# rpn9, Probable 26S proteasome regulatory subunit rpn9, Schizosaccharomyces pombe

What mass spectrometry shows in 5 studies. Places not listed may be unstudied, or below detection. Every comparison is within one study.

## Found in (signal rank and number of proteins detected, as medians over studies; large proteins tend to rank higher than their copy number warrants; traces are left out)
  cultured cells; #630 of 2400 (3 studies, 510 to 660)

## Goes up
  fission yeast p41-nmt1:slp1 cells grown in EMM | thiamine (4 h, slp1 repression) vs 0 h | 1.5× (n=4)
  fission yeast p41-nmt1:slp1 cells grown in EMM | thiamine (5 h, slp1 repression) vs 0 h | 1.6× (n=4)
  fission yeast p41-nmt1:slp1 cells grown in EMM | thiamine (6 h, slp1 repression) vs 0 h | 1.8× (n=4)
  culture medium of Schizosaccharomyces pombe cells grown in defined synthetic medium for 12 h | phosphate starvation for 12 h vs phosphate-replete medium | 4.2× (n=3)

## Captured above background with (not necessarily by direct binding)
  anti-GFP pull-downs from Schizosaccharomyces pombe cells | Epe1-GFP pull-down vs untagged control | 4.7× (n=3)